# Proteome of the mesenterial filaments of the sea anemone Actinia fragacea [1-220 of 1545]

Mesenterial filaments are the thickened edges of the internal mesenteries of a sea anemone; their ciliated epithelium secretes digestive enzymes and absorbs food in the gut cavity. They were dissected from Actinia fragacea collected on the Portuguese coast. Proteins were identified against gene models of the related Actinia tenebrosa and other cnidarians, so names are inferred by homology.

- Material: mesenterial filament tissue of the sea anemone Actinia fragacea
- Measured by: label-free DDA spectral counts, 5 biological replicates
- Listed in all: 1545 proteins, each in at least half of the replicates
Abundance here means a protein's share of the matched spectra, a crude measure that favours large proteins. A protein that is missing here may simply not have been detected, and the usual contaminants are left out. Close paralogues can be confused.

1. LOC116302485 (Major antigen-like)	2.8%
2. LOC116290534 (Rootletin-like isoform X1)	2%
3. LOC116305872 (Filamin-A-like)	1.6%
4. LOC116308157 (Spectrin alpha chain, non-erythrocytic 1-like)	1.6%
5. LOC116301916 (Actin, cytoplasmic-like)	1.5%
6. LOC116299520 (Myosin heavy chain, striated muscle-like isoform X1)	1.4%
7. LOC116290061 (Spectrin beta chain)	0.86%
8. LOC116307794 (Myosin-10-like)	0.8%
9. LOC116304195 (Talin-2-like)	0.71%
10. LOC116298974 (Microtubule-associated protein futsch-like)	0.64%
11. LOC116309061 (Calmodulin-like protein 12)	0.63%
12. LOC116303497 (Tubulin beta chain)	0.61%
13. LOC116300351 (beta-N-acetylhexosaminidase)	0.61%
14. LOC116305530 (Acidic mammalian chitinase-like)	0.57%
15. LOC116308019 (Nesprin-1-like)	0.55%
16. LOC116297526 (Enolase)	0.54%
17. LOC116292858 (Failed axon connections homolog)	0.53%
18. LOC116288771 (Fructose-bisphosphate aldolase)	0.52%
19. LOC116303629 (Tropomyosin-like)	0.5%
20. LOC116307796 (Aminopeptidase)	0.47%
21. LOC116300146 (Glyceraldehyde-3-phosphate dehydrogenase)	0.46%
22. LOC116288316 (Acidic mammalian chitinase-like)	0.43%
23. LOC116297027 (Alpha-actinin-1-like)	0.42%
24. LOC116288647 (Heat shock cognate 71 kDa protein)	0.4%
25. B9W5G6 (DELTA-actitoxin-Afr1a)	0.4%
26. LOC116294619 (Betaine--homocysteine S-methyltransferase 1-like)	0.39%
27. LOC116290089 (Metalloendopeptidase)	0.39%
28. LOC116307343 (Calreticulin)	0.37%
29. LOC116307316 (Cytosolic non-specific dipeptidase-like isoform X1)	0.35%
30. LOC116288695 (Tubulin alpha chain)	0.34%
31. LOC116290938 (Uncharacterized protein LOC116290938)	0.33%
32. LOC116305101 (ATP synthase subunit beta)	0.33%
33. LOC116296883 (Amine oxidase)	0.32%
34. LOC116304863 (Endoplasmin-like)	0.32%
35. LOC116307000 (chitinase)	0.32%
36. LOC116300772 (Catalase)	0.32%
37. LOC116309075 (RNA-binding protein 25-like isoform X1)	0.32%
38. LOC116300251 (Gelsolin-like protein 1)	0.32%
39. LOC116303070 (phosphoenolpyruvate carboxykinase (GTP))	0.32%
40. LOC116289407 (Histone H4)	0.31%
41. LOC116295368 (Protein disulfide-isomerase)	0.31%
42. LOC116296731 (60 kDa heat shock protein, mitochondrial-like)	0.31%
43. LOC116305383 (Protocadherin-like protein)	0.3%
44. LOC116291719 (Aspartate aminotransferase)	0.3%
45. LOC116302103 (Ubiquitin-ribosomal protein eS31 fusion protein)	0.3%
46. LOC116305499 (Neurogenic locus notch homolog protein 1-like isoform X1)	0.29%
47. LOC116300252 (Gelsolin-like protein 1 isoform X1)	0.28%
48. LOC116303168 (Radixin-like)	0.28%
49. LOC116294961 (Reticulocalbin-3)	0.27%
50. LOC116299282 (ATP synthase subunit alpha)	0.25%
51. LOC116307680 (Acidic mammalian chitinase-like)	0.25%
52. LOC116301044 (Ribosome-binding protein 1-like)	0.25%
53. LOC116296285 (Lethal(2) giant larvae protein homolog 1-like isoform X1)	0.24%
54. LOC116293823 (Vinculin)	0.24%
55. LOC116295432 (EGF and laminin G domain-containing protein-like)	0.24%
56. LOC116302420 (Aminopeptidase W07G4.4)	0.24%
57. LOC116288313 (Chitinase-3-like protein 1)	0.23%
58. LOC116308055 (PDZ and LIM domain protein 5-like isoform X1)	0.23%
59. LOC116289168 (Retinal dehydrogenase 1-like)	0.23%
60. LOC116290080 (Far upstream element-binding protein 3-like isoform X1)	0.23%
61. LOC116297729 (Protein CutA homolog)	0.22%
62. LOC116301725 (Heat shock protein HSP 90-alpha-like)	0.22%
63. LOC116296194 (Uncharacterized protein LOC116296194)	0.22%
64. LOC116297489 (Myosin-2 essential light chain-like)	0.22%
65. LOC116288230 (S-(hydroxymethyl)glutathione dehydrogenase)	0.21%
66. LOC116297504 (Betaine--homocysteine S-methyltransferase 1-like isoform X1)	0.21%
67. LOC116303332 (Clathrin heavy chain)	0.21%
68. LOC116288938 (2-iminobutanoate/2-iminopropanoate deaminase-like isoform X2)	0.21%
69. LOC116288068 (guanylate kinase)	0.21%
70. LOC116307765 (dihydropyrimidinase)	0.21%
71. LOC116302752 (vesicle-fusing ATPase)	0.2%
72. LOC116305731 (Neurocalcin homolog isoform X1)	0.2%
73. LOC116296815 (Alpha-adducin-like)	0.2%
74. LOC116297301 (Protein LONG AFTER FAR-RED 3-like)	0.2%
75. LOC116301252 (40S ribosomal protein S3)	0.2%
76. LOC116296150 (Guanylate cyclase)	0.2%
77. LOC116289243 (50 kDa hatching enzyme-like)	0.19%
78. LOC116305986 (Actin, cytoplasmic-like)	0.19%
79. LOC116297980 (Sodium/potassium-transporting ATPase subunit alpha)	0.19%
80. LOC116299049 (Glycine-rich RNA-binding protein-like isoform X1)	0.19%
81. LOC116295890 (Reticulocalbin-3)	0.19%
82. LOC116296946 (Stress-induced-phosphoprotein 1)	0.18%
83. LOC116306141 (Natterin-4-like)	0.18%
84. LOC116305655 (Calmodulin-like protein 12)	0.18%
85. LOC116286544 (Fibronectin type III domain-containing protein-like)	0.18%
86. LOC116288924 (Band 4.1-like protein 1)	0.18%
87. LOC116295717 (Tropomyosin-2-like)	0.18%
88. LOC116305326 (Superoxide dismutase)	0.18%
89. LOC116295518 (Very long-chain specific acyl-CoA dehydrogenase, mitochondrial)	0.18%
90. LOC116287806 (Dihydrolipoyl dehydrogenase)	0.18%
91. LOC116296580 (Stress-70 protein, mitochondrial-like)	0.17%
92. LOC116304787 (14-3-3-like protein)	0.17%
93. LOC116299999 (Phosphoglycerate kinase)	0.17%
94. LOC116297462 (Sorting nexin-2)	0.17%
95. LOC116298213 (Endoplasmic reticulum chaperone BIP)	0.17%
96. LOC116288075 (Titin-like isoform X3)	0.17%
97. LOC116287870 (Malate dehydrogenase)	0.17%
98. LOC116287940 (Beta-hexosaminidase)	0.17%
99. LOC116292528 (Superoxide dismutase)	0.17%
100. LOC116290838 (Uncharacterized protein LOC116290838)	0.16%
101. LOC116289539 (60S ribosomal protein L3-like)	0.16%
102. LOC116292297 (Adenylyl cyclase-associated protein)	0.16%
103. LOC116302738 (Ras-related protein Rab-1A)	0.16%
104. LOC116307168 (3-ketoacyl-CoA thiolase, mitochondrial-like)	0.16%
105. LOC116292546 (Golgi apparatus protein 1-like isoform X1)	0.16%
106. LOC116301417 (Ras-related protein Rab-7a)	0.16%
107. LOC116305384 (protein disulfide-isomerase)	0.16%
108. LOC116288528 (Aspartate aminotransferase, mitochondrial)	0.16%
109. LOC116302482 (Major antigen-like)	0.16%
110. LOC116300021 (Pyruvate kinase)	0.15%
111. LOC116300507 (Alanine--glyoxylate aminotransferase)	0.15%
112. LOC116299018 (Heat shock 70 kDa protein 4-like isoform X1)	0.15%
113. LOC116295452 (Aspartyl aminopeptidase)	0.15%
114. LOC116303925 (Uncharacterized protein LOC116303925)	0.15%
115. LOC116291172 (Small ribosomal subunit protein uS5)	0.15%
116. LOC116303685 (F-actin-capping protein subunit beta)	0.14%
117. LOC116290139 (Uncharacterized protein LOC116290139)	0.14%
118. A0A515MEN7 (DELTA-actitoxin-Afr1c)	0.14%
119. LOC116306100 (Lamin-A-like isoform X1)	0.14%
120. LOC116300912 (60S ribosomal protein L4-like)	0.14%
121. LOC116288814 (Phosphotriesterase-related protein-like)	0.14%
122. LOC116289398 (T-complex protein 1 subunit beta)	0.14%
123. LOC116291852 (Sushi, von Willebrand factor type A, EGF and pentraxin domain-containing protein 1-like)	0.14%
124. LOC116301251 (Glutamate dehydrogenase)	0.14%
125. LOC116295665 (Proteasome subunit beta)	0.14%
126. LOC116299112 (Adenosylhomocysteinase)	0.14%
127. LOC116307973 (phosphoglucomutase (alpha-D-glucose-1,6-bisphosphate-dependent))	0.14%
128. LOC116301615 (Uncharacterized protein LOC116301615)	0.13%
129. LOC116287130 (Uncharacterized protein LOC116287130 isoform X1)	0.13%
130. LOC116298139 (heme oxygenase (biliverdin-producing))	0.13%
131. LOC116294198 (Translation elongation factor 2-like)	0.13%
132. LOC116292010 (Claspin-like)	0.13%
133. LOC116301312 (Histidine triad nucleotide-binding protein 1-like)	0.13%
134. LOC116295461 (Serine hydroxymethyltransferase)	0.13%
135. LOC116290152 (Ankyrin-3-like)	0.13%
136. LOC116289815 (Glucose-6-phosphate isomerase)	0.13%
137. LOC116307187 (Tight junction protein ZO-1-like isoform X1)	0.13%
138. LOC116305876 (Cellular nucleic acid-binding protein-like)	0.13%
139. LOC116287676 (scavenger receptor cysteine-rich domain superfamily protein-like)	0.13%
140. LOC116302246 (2,3-bisphosphoglycerate-independent phosphoglycerate mutase)	0.13%
141. LOC116293618 (Centrosomal protein of 164 kDa-like)	0.13%
142. LOC116302693 (ATP synthase subunit d, mitochondrial)	0.13%
143. LOC116299150 (Calcyphosin-like protein)	0.13%
144. LOC116290234 (Transgelin)	0.13%
145. LOC116302469 (Myosin regulatory light polypeptide 9-like)	0.13%
146. LOC116292767 (Centrosome-associated protein CEP250-like)	0.13%
147. LOC116306272 (Uncharacterized protein LOC116306272)	0.13%
148. LOC116290685 (40S ribosomal protein S4)	0.12%
149. LOC116286447 (Cytochrome c oxidase subunit 5A, mitochondrial)	0.12%
150. LOC116303772 (dynein heavy chain 8, axonemal-like)	0.12%
151. LOC116293576 (Cytochrome c oxidase subunit 5B, mitochondrial-like)	0.12%
152. LOC116303713 (Melanotransferrin-like)	0.12%
153. LOC116302668 (Uncharacterized protein LOC116302668)	0.12%
154. LOC116290889 (Major vault protein)	0.12%
155. LOC116294984 (Serine hydroxymethyltransferase)	0.12%
156. LOC116298759 (Tubulin polymerization-promoting protein family member 2-like)	0.12%
157. LOC116307088 (Uncharacterized protein LOC116307088)	0.12%
158. LOC116306163 (Probable aminopeptidase NPEPL1)	0.12%
159. LOC116300284 (Large ribosomal subunit protein uL6)	0.12%
160. LOC116289999 (Uncharacterized protein LOC116289999)	0.12%
161. LOC116293545 (Multifunctional fusion protein)	0.12%
162. LOC116290256 (Sorbitol dehydrogenase)	0.12%
163. LOC116300781 (Large ribosomal subunit protein uL2)	0.12%
164. LOC116297894 (Drebrin-like protein B)	0.12%
165. LOC116295442 (Large ribosomal subunit protein uL14)	0.12%
166. LOC116294017 (Actin, non-muscle 6.2-like)	0.12%
167. LOC116302598 (Myophilin-like isoform X1)	0.12%
168. LOC116302337 (thioredoxin-dependent peroxiredoxin)	0.12%
169. LOC116288113 (Proliferation-associated protein 2G4-like)	0.12%
170. LOC116297837 (60S ribosomal protein L13)	0.12%
171. LOC116303691 (Metalloendopeptidase)	0.12%
172. LOC116299831 (Catenin alpha-2-like)	0.12%
173. LOC116292719 (Calpain-B-like isoform X1)	0.12%
174. LOC116288178 (Ras-related protein Rab-11A)	0.11%
175. LOC116293104 (Xaa-Pro dipeptidase)	0.11%
176. LOC116308129 (Coiled-coil domain-containing protein 151-like)	0.11%
177. LOC116301762 (Uncharacterized protein LOC116301762)	0.11%
178. LOC116296524 (EF-hand domain-containing protein D2-like)	0.11%
179. LOC116303734 (Heterogeneous nuclear ribonucleoprotein U-like protein 1)	0.11%
180. LOC116303830 (Dihydrolipoyllysine-residue succinyltransferase component of 2-oxoglutarate dehydrogenase complex, mitochondrial)	0.11%
181. LOC116293213 (Myosin regulatory light chain 12B-like)	0.11%
182. LOC116298099 (Prosaposin-like)	0.11%
183. LOC116297632 (Acetyltransferase component of pyruvate dehydrogenase complex)	0.11%
184. LOC116292407 (Pericentriolar material 1 protein-like isoform X1)	0.11%
185. LOC116303416 (40S ribosomal protein S15a-like)	0.11%
186. LOC116296008 (Reticulocalbin-3)	0.11%
187. LOC116293155 (Succinate dehydrogenase [ubiquinone] flavoprotein subunit, mitochondrial)	0.11%
188. LOC116295044 (Actin, cytoplasmic 1-like)	0.11%
189. LOC116307369 (MICOS complex subunit MIC60)	0.11%
190. LOC116298756 (Ras-related protein Rab-2)	0.11%
191. LOC116300885 (Na(+)/H(+) exchange regulatory cofactor NHE-RF1-like)	0.11%
192. LOC116307112 (Myotrophin-like)	0.11%
193. LOC116305706 (Protocadherin-like protein)	0.11%
194. LOC116306424 (Calbindin-32-like isoform X1)	0.11%
195. LOC116295643 (Integrin beta)	0.11%
196. LOC116301984 (HIV Tat-specific factor 1-like)	0.1%
197. LOC116301764 (Protein disulfide-isomerase)	0.1%
198. LOC116290923 (thioredoxin-dependent peroxiredoxin)	0.1%
199. LOC116294842 (ATP synthase F(1) complex subunit delta, mitochondrial)	0.1%
200. LOC116295971 (Profilin)	0.1%
201. LOC116304834 (Peroxiredoxin-6-like)	0.1%
202. LOC116298382 (Small ribosomal subunit protein uS17)	0.099%
203. LOC116293413 (Mucin-5AC-like)	0.099%
204. LOC116288169 (Acidic leucine-rich nuclear phosphoprotein 32 family member B-like)	0.098%
205. LOC116303639 (Isocitrate dehydrogenase)	0.098%
206. LOC116299766 (Four and a half LIM domains protein 2-like)	0.098%
207. LOC116300248 (Gelsolin-like protein 1)	0.098%
208. LOC116305200 (Trefoil factor 2-like)	0.096%
209. LOC116297636 (S-phase kinase-associated protein 1)	0.096%
210. LOC116305119 (40S ribosomal protein S8)	0.096%
211. LOC116287308 (Tropomyosin-2-like)	0.096%
212. LOC116308481 (Annexin)	0.096%
213. LOC116300701 (Small ribosomal subunit protein uS13)	0.095%
214. LOC116293897 (Metalloendopeptidase)	0.095%
215. LOC116286317 (Uncharacterized protein LOC116286317)	0.095%
216. LOC116288714 (Dynein intermediate chain 3, ciliary-like)	0.095%
217. LOC116302886 (40S ribosomal protein S24)	0.095%
218. LOC116305455 (transketolase)	0.095%
219. LOC116291549 (MAM and LDL-receptor class A domain-containing protein 2-like)	0.095%
220. LOC116296092 (Alpha-1,4 glucan phosphorylase)	0.094%

Digestive enzymes stand out, including several acidic mammalian chitinase-like proteins, a chitinase, beta-N-acetylhexosaminidase and a metalloendopeptidase, consistent with breakdown of prey exoskeletons. A rootletin-like protein, a component of ciliary rootlets, ranks second, in keeping with the heavily ciliated epithelium. The replicates are repeats from only three specimens, not independent animals.